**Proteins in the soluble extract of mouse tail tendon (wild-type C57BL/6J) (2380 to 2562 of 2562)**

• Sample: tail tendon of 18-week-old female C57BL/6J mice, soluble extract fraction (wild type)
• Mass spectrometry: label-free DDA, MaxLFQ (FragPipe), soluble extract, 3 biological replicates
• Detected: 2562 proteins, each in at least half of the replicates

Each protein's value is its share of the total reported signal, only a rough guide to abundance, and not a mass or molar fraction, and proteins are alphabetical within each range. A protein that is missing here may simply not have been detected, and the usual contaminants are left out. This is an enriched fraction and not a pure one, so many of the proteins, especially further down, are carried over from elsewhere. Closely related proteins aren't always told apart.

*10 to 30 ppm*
Peroxisomal acyl-coenzyme A oxidase 1 (Acox1): annotated in: peroxisome; V-type proton ATPase subunit E 1 (Atp6v1e1): annotated in: apical cell membrane and cytoplasmic vesicle; Ataxin-10 (Atxn10): annotated in: cytoplasm and perinuclear region; COMM domain-containing protein 4 (Commd4): annotated in: cytoplasm and nucleus; Low affinity immunoglobulin gamma Fc region receptor III (Fcgr3): annotated in: cell membrane; FHF complex subunit HOOK interacting protein 2A (Fhip2a); GTPase-activating protein and VPS9 domain-containing protein 1 (Gapvd1): annotated in: membrane and endosome; Growth arrest-specific protein 1 (Gas1): annotated in: cell membrane.
Aminopeptidase (Lvrn); Small ribosomal subunit protein mS22 (Mrps22): annotated in: mitochondrion; Small ribosomal subunit protein uS7m (Mrps7): annotated in: mitochondrion; Alpha-N-acetylglucosaminidase (Naglu); Serine/threonine-protein kinase Nek7 (Nek7): annotated in: nucleus and cytoplasm; Tudor-interacting repair regulator protein (Nudt16l1): annotated in: nucleus; 5'-3' exonuclease PLD3 (Pld3): annotated in: endoplasmic reticulum and lysosome; Pleiotropic regulator 1 (Plrg1): annotated in: nucleus.
Rab3 GTPase-activating protein non-catalytic subunit (Rab3gap2): annotated in: cytoplasm and endoplasmic reticulum; Ankycorbin (Rai14): annotated in: cytoplasm and cytoskeleton; ATP-dependent DNA helicase Q1 (Recql): annotated in: nucleus; Spectrin beta, erythrocytic (Sptb); Sushi repeat-containing protein SRPX2 (Srpx2): annotated in: secreted and cytoplasm; Cell cycle control protein 50A (Tmem30a): annotated in: membrane and cell membrane; Tensin-2 (Tns2): annotated in: cell junction and focal adhesion; Ubiquitin domain-containing protein 2 (Ubtd2): annotated in: cytoplasm.
Vacuolar protein-sorting-associated protein 36 (Vps36): annotated in: cytoplasm and endosome; Xaa-Pro aminopeptidase 2 (Xpnpep2): annotated in: cell membrane; Exportin-7 (Xpo7): annotated in: cytoplasm and nucleus; Zinc finger protein 185 (Zfp185).

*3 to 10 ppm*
ATP-dependent translocase ABCB1 (Abcb1a): annotated in: cell membrane and apical cell membrane; Multidrug resistance-associated protein 1 (Abcc1): annotated in: cell membrane and basolateral cell membrane; Acetyl-CoA carboxylase 1 (Acaca): annotated in: cytoplasm and cytosol; Lysosomal acid phosphatase (Acp2): annotated in: lysosome; Fatty acid CoA ligase Acsl3 (Acsl3): annotated in: mitochondrion and peroxisome; Adenosine deaminase (Ada): annotated in: cell membrane and cell junction; Adenylosuccinate synthetase isozyme 2 (Adss2): annotated in: cytoplasm and mitochondrion; Protein ELYS (Ahctf1): annotated in: chromosome and centromere; AH receptor-interacting protein (Aip): annotated in: cytoplasm; Serine/threonine-protein phosphatase 6 regulatory ankyrin repeat subunit B (Ankrd44); Arf-GAP with Rho-GAP domain, ANK repeat and PH domain-containing protein 1 (Arap1): annotated in: cytoplasm and Golgi; Rho GTPase-activating protein 17 (Arhgap17): annotated in: membrane and cytoplasm; Rho guanine nucleotide exchange factor 10 (Arhgef10); Rho guanine nucleotide exchange factor 10-like protein (Arhgef10l): annotated in: cytoplasm; Rho guanine nucleotide exchange factor 12 (Arhgef12): annotated in: cytoplasm and membrane; Armadillo repeat-containing protein 8 (Armc8): annotated in: nucleus and cytoplasm; BAG family molecular chaperone regulator 2 (Bag2); Tyrosine-protein kinase BAZ1B (Baz1b): annotated in: nucleus; eIF5-mimic protein 1 (Bzw2): annotated in: cytoplasm; Complement component 1 Q subcomponent-binding protein, mitochondrial (C1qbp): annotated in: mitochondrion and nucleus; Calcium/calmodulin-dependent protein kinase type II subunit gamma (Camk2g): annotated in: sarcoplasmic reticulum membrane; F-actin-uncapping protein LRRC16A (Carmil1): annotated in: cytoplasm and cytoskeleton; Cyclin-Y (Ccny): annotated in: cell membrane; Ceramide transfer protein (Cert1): annotated in: cytoplasm and Golgi; Chromatin target of PRMT1 protein (Chtop): annotated in: nucleus and nucleolus; Carboxymethylenebutenolidase homolog (Cmbl): annotated in: cytoplasm and cytosol; CCR4-NOT transcription complex subunit 9 (Cnot9): annotated in: nucleus and cytoplasm; Ciliary neurotrophic factor (Cntf): annotated in: cytoplasm; Conserved oligomeric Golgi complex subunit 1 (Cog1): annotated in: Golgi.
Conserved oligomeric Golgi complex subunit 2 (Cog2): annotated in: Golgi; Conserved oligomeric Golgi complex subunit 3 (Cog3): annotated in: Golgi; Procollagen galactosyltransferase 1 (Colgalt1): annotated in: endoplasmic reticulum; COMM domain-containing protein 9 (Commd9): annotated in: nucleus and cytoplasmic vesicle; Carboxypeptidase D (Cpd): annotated in: cell membrane; Cleavage and polyadenylation specificity factor subunit 1 (Cpsf1): annotated in: nucleus and nucleoplasm; Cleavage and polyadenylation specificity factor subunit 6 (Cpsf6): annotated in: nucleus and nucleoplasm; Cleavage and polyadenylation specificity factor subunit 7 (Cpsf7): annotated in: nucleus and cytoplasm; Casein kinase I isoform alpha (Csnk1a1): annotated in: cytoplasm and cytoskeleton; Casein kinase I isoform gamma-2 (Csnk1g2): annotated in: cytoplasm and cell cortex; CTP synthase 2 (Ctps2); Lanosterol 14-alpha demethylase (Cyp51a1): annotated in: endoplasmic reticulum and microsome membrane; Disheveled-associated activator of morphogenesis 1 (Daam1): annotated in: cytoplasm and cytoskeleton; ATP-dependent RNA helicase DDX42 (Ddx42): annotated in: cytoplasm and nucleus; Disco-interacting protein 2 homolog A (Dip2a): annotated in: cell membrane and mitochondrion; DnaJ homolog subfamily A member 3, mitochondrial (Dnaja3): annotated in: mitochondrion and cytoplasm; DnaJ heat shock protein family (Hsp40) member C13 (Dnajc13); Dystrobrevin alpha (Dtna): annotated in: cytoplasm and synapse; tRNA-dihydrouridine(47) synthase (Dus3l); Enhancer of mRNA-decapping protein 4 (Edc4): annotated in: cytoplasm and p-body; Eukaryotic translation initiation factor 4 gamma 3 (Eif4g3); Echinoderm microtubule-associated protein-like 3 (Eml3): annotated in: cytoplasm and cytoskeleton; Exocyst complex component 6B (Exoc6b); Exosome complex component RRP41 (Exosc4): annotated in: cytoplasm and nucleus; Exosome complex component RRP43 (Exosc8): annotated in: cytoplasm and nucleus; Cyclin-G-associated kinase (Gak): annotated in: cytoplasm and perinuclear region; Polypeptide N-acetylgalactosaminyltransferase 17 (Galnt17): annotated in: Golgi; Polypeptide N-acetylgalactosaminyltransferase 5 (Galnt5): annotated in: Golgi; Growth arrest-specific protein 7 (Gas7): annotated in: cytoplasm.
Elongation factor G, mitochondrial (Gfm1): annotated in: mitochondrion; Guanine nucleotide-binding protein subunit alpha-12 (Gna12): annotated in: cell membrane and lateral cell membrane; Protein GOLM2 (Golm2): annotated in: membrane; Golgi phosphoprotein 3 (Golph3): annotated in: Golgi and mitochondrion; G protein-coupled receptor kinase 3 (Grk3): annotated in: postsynapse and presynapse; Histone H1.1 (H1-1): annotated in: nucleus and chromosome; Hemicentin-2 (Hmcn2): annotated in: secreted and extracellular space; Heterogeneous nuclear ribonucleoprotein A0 (Hnrnpa0): annotated in: nucleus; Neuron-specific calcium-binding protein hippocalcin (Hpca): annotated in: cytoplasm and cytosol; Intercellular adhesion molecule 1 (Icam1): annotated in: membrane; Inhibitor of nuclear factor kappa-B kinase subunit beta (Ikbkb): annotated in: cytoplasm and nucleus; Importin-4 (Ipo4): annotated in: cytoplasm and nucleus; Potassium voltage-gated channel subfamily A member 1 (Kcna1): annotated in: cell membrane and cell projection; Kinesin-like protein KIF3A (Kif3a): annotated in: cytoplasm and cytoskeleton; Keratin, type II cytoskeletal 8 (Krt8): annotated in: cytoplasm and nucleus; KxDL motif-containing protein 1 (Kxd1); Ragulator complex protein LAMTOR2 (Lamtor2): annotated in: late endosome membrane and lysosome; Ragulator complex protein LAMTOR3 (Lamtor3): annotated in: late endosome membrane; LIM and senescent cell antigen-like-containing domain protein 2 (Lims2): annotated in: cell junction and focal adhesion; Mesencephalic astrocyte-derived neurotrophic factor (Manf): annotated in: secreted and endoplasmic reticulum; Mitogen-activated protein kinase kinase kinase 20 (Map3k20): annotated in: cytoplasm and nucleus; Mitochondrial fission factor (Mff): annotated in: mitochondrion and peroxisome; Large ribosomal subunit protein uL29m (Mrpl47): annotated in: mitochondrion; Large ribosomal subunit protein mL65 (Mrps30): annotated in: mitochondrion; Myotrophin (Mtpn): annotated in: cytoplasm and nucleus; Neuroblastoma amplified sequence (Nbas); Negative elongation factor A (Nelfa): annotated in: nucleus; Atrial natriuretic peptide receptor 2 (Npr2): annotated in: cell membrane; Nuclear pore complex protein Nup133 (Nup133): annotated in: nucleus and nuclear pore complex.
Nucleoporin 205 (Nup205); Nuclear pore complex protein Nup214 (Nup214): annotated in: nucleus and nuclear pore complex; Nuclear pore complex protein Nup54 (Nup54): annotated in: nucleus and nuclear pore complex; Oxysterol-binding protein-related protein 2 (Osbpl2): annotated in: cytoplasm and cytosol; Paralemmin-3 (Palm3): annotated in: cytoplasm and cell membrane; Palmdelphin (Palmd): annotated in: cytoplasm and cell projection; Programmed cell death protein 5 (Pdcd5); Sister chromatid cohesion protein PDS5 homolog A (Pds5a): annotated in: nucleus; Phosphoinositide 3-kinase regulatory subunit 4 (Pik3r4): annotated in: late endosome and cytoplasmic vesicle; Phosphatidylinositol 5-phosphate 4-kinase type-2 beta (Pip4k2b): annotated in: endoplasmic reticulum and cell membrane; Phospholipase A-2-activating protein (Plaa): annotated in: nucleus and cytoplasm; Putative phospholipase B-like 2 (Plbd2): annotated in: lysosome; Phospholipase C, beta 4 (Plcb4); Mitochondrial-processing peptidase subunit beta (Pmpcb): annotated in: mitochondrion; Liprin-beta-2 (Ppfibp2); Protein phosphatase 1G (Ppm1g): annotated in: nucleus and membrane; Serine/threonine-protein phosphatase 6 regulatory subunit 3 (Ppp6r3): annotated in: cytoplasm and nucleus; cGMP-dependent protein kinase 1 (Prkg1): annotated in: cytoplasm; Prostamide/prostaglandin F synthase (Prxl2b): annotated in: cytoplasm and cytosol; Focal adhesion kinase 1 (Ptk2): annotated in: cell junction and focal adhesion; Receptor-type tyrosine-protein phosphatase C (Ptprc): annotated in: cell membrane and membrane raft; Rab GTPase-binding effector protein 1 (Rabep1): annotated in: cytoplasm and early endosome; Splicing factor 45 (Rbm17): annotated in: nucleus; Raftlin (Rftn1): annotated in: cell membrane and cytoplasm; Ras and Rab interactor 2 (Rin2): annotated in: cytoplasm; RAD50-interacting protein 1 (Rint1): annotated in: cytoplasm and endoplasmic reticulum; Reticulon-1 (Rtn1): annotated in: endoplasmic reticulum and Golgi; RUN and FYVE domain-containing protein 1 (Rufy1): annotated in: early endosome membrane; Sacsin (Sacs): annotated in: cytoplasm.
SEC24 homolog B, COPII coat complex component (Sec24b); Neuronal-specific septin-3 (Septin3); Serine protease inhibitor A3M (Serpina3m): annotated in: secreted; Long-chain fatty acid transport protein 1 (Slc27a1): annotated in: cell membrane and mitochondrion; Zinc transporter ZIP10 (Slc39a10): annotated in: cell membrane and apical cell membrane; Solute carrier organic anion transporter family member 2A1 (Slco2a1): annotated in: cell membrane and basal cell membrane; Solute carrier organic anion transporter family member 3A1 (Slco3a1): annotated in: basolateral cell membrane and apical cell membrane; Mothers against decapentaplegic homolog 3 (Smad3): annotated in: cytoplasm and nucleus; Sorting nexin-7 (Snx7): annotated in: early endosome membrane; Sorting nexin-8 (Snx8): annotated in: early endosome membrane; Signal transducing adapter molecule 1 (Stam): annotated in: cytoplasm and early endosome membrane; Striatin (Strn): annotated in: cytoplasm and membrane; Transforming, acidic coiled-coil containing protein 2 (Tacc2); Threonine synthase-like 2 (Thnsl2); Transmembrane protein 201 (Tmem201): annotated in: nucleus; E3 ubiquitin-protein ligase TRIM32 (Trim32): annotated in: cytoplasm; Translin-associated protein X (Tsnax): annotated in: cytoplasm and perinuclear region; Thiosulfate sulfurtransferase (Tst): annotated in: mitochondrion; Ubiquitin-associated protein 2-like (Ubap2l): annotated in: nucleus and chromosome; Ubiquitin-conjugating enzyme E2 K (Ube2k): annotated in: cytoplasm; E3 ubiquitin-protein ligase UBR5 (Ubr5); Vasodilator-stimulated phosphoprotein (Vasp): annotated in: cytoplasm and cytoskeleton; Vam6/Vps39-like protein (Vps39): annotated in: cytoplasm and lysosome; Vacuolar protein sorting-associated protein 45 (Vps45): annotated in: Golgi and endosome membrane; Vacuolar protein sorting-associated protein 53 homolog (Vps53): annotated in: Golgi and endosome membrane; WASH complex subunit 1 (Washc1): annotated in: early endosome membrane and recycling endosome membrane; 5'-3' exoribonuclease 1 (Xrn1): annotated in: cytoplasm; 3'-5' RNA helicase YTHDC2 (Ythdc2): annotated in: cytoplasm and perinuclear region.

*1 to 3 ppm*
Casein kinase I isoform delta (Csnk1d): annotated in: cytoplasm and nucleus; Cytosolic endo-beta-N-acetylglucosaminidase (Engase): annotated in: cytoplasm and cytosol; G-protein-signaling modulator 1 (Gpsm1): annotated in: cytoplasm and cytosol; Neutrophil cytosol factor 4 (Ncf4): annotated in: cytoplasm and cytosol; Bifunctional heparan sulfate N-deacetylase/N-sulfotransferase 1 (Ndst1): annotated in: Golgi; Oxysterol-binding protein-related protein 10 (Osbpl10): annotated in: cytoplasm and cytoskeleton; Peroxiredoxin-like 2A (Prxl2a): annotated in: cytoplasm and secreted; Ras GTPase-activating protein 1 (Rasa1); Ras GTPase-activating protein 3 (Rasa3); Tetratricopeptide repeat protein 38 (Ttc38); WASH complex subunit 3 (Washc3): annotated in: early endosome.